Title: Lipids detected in positive ion mode in FACS-sorted microglia from 8-month-old wild-type mice

Microglia were sorted by FACS from the brains of 8-month-old wild-type mice, which carried neither a Gpr34 deletion nor an amyloid precursor protein knock-in, and placed directly into methanol. Lipids were extracted with methyl tert-butyl ether and measured by targeted reversed-phase LC-MS/MS in positive ion mode. GPR34 is a G-protein coupled receptor enriched in microglia that senses lysophospholipids, and these animals are the healthy reference for the Alzheimer's disease model.

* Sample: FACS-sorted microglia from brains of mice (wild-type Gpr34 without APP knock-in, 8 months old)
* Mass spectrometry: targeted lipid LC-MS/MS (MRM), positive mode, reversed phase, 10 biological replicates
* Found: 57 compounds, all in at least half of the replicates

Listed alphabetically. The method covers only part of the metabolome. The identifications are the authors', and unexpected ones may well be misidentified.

* CE 18:1
* CE 18:2 [found in 9 of 10]
* CE 20:4
* CE 22:6
* Cer 18:1;O2/16:0
* Cer 18:1;O2/18:0
* Cer 18:1;O2/24:0
* Cer 18:1;O2/24:1
* Cholesterol
* DG 16:0_18:1
* DG 16:0_20:4
* DG 18:0_18:1
* DG 18:0_20:4
* DG 18:0_22:6
* DG 18:1_18:1
* DG 18:1_20:4
* HexCer 18:1;O2/16:0
* HexCer 18:1;O2/18:0
* HexCer 18:1;O2/22:0
* HexCer 18:1;O2/24:0
* HexCer 18:1;O2/24:1
* LPC 16:0
* LPC 18:0
* LPC 18:1
* LPC 20:4 [found in 9 of 10]
* LPC 26:1 [found in 6 of 10]
* MG 16:0
* MG 18:0
* MG 18:1
* N-Oleoylethanolamine [found in 8 of 10]
* Palmitoylethanolamide [found in 7 of 10]
* PC 16:0/9:0;CHO
* PC 34:1
* PC 36:1
* PC 36:2
* PC 36:4
* PC 38:4
* PC 38:6
* PC 40:5
* PC 40:6
* PE 34:1
* PE 36:1
* PE 36:2
* PE 36:4
* PE 38:4
* PE 38:5
* PE 38:6
* PE 40:4
* PE 40:6
* PE 40:7
* SM 18:1;O2/16:0
* SM 18:1;O2/18:0
* SM 18:1;O2/24:0
* SM 18:1;O2/24:1
* TG 18:0_36:2
* TG 18:1_34:2
* TG 18:1_34:3

This is a fixed targeted panel and is not ordered by amount. It spans cholesteryl esters, ceramides and hexosylceramides, diacylglycerols, lysophosphatidylcholines, the N-acylethanolamines oleoylethanolamide and palmitoylethanolamide, and an oxidized phosphatidylcholine (PC 16:0/9:0;CHO). Hexosylceramides with very long chains are typical of myelin, which microglia take up, so some signal may come from ingested or co-sorted myelin.